**SAUSA300_0330 (Ascorbate-specific PTS system EIIC component), Staphylococcus aureus**

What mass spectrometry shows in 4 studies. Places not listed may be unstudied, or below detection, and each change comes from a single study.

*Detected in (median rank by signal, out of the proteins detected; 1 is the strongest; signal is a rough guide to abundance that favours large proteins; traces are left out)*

- cultured cells [rank 820 of 1600 (2 studies, 650 to 980)]

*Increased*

- 6 h vs 3 h of growth, in cells of Staphylococcus aureus USA300 LAC grown in TSB: 11-fold (n=4)
- 16 h vs 3 h of growth, in cells of Staphylococcus aureus USA300 LAC grown in TSB: 9.2-fold (n=4)
- growth on bovine serum vs growth on BHI, in Staphylococcus aureus JE2 (MRSA) cultures grown on agar: 2-fold (n=5)

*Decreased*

- 500 µM 2,2-dipyridyl (6 h) vs untreated, in Staphylococcus aureus USA300 LAC wild-type cells grown in TSB: 1.6-fold (n=3)
- 6 µM L15 (5 h) vs DMSO, in Staphylococcus aureus USA300 Lac (JE2) cells: 4.4-fold (n=4)
- growth in milk vs growth on bovine serum, in Staphylococcus aureus JE2 (MRSA) cultures grown on agar: 2.5-fold (n=5)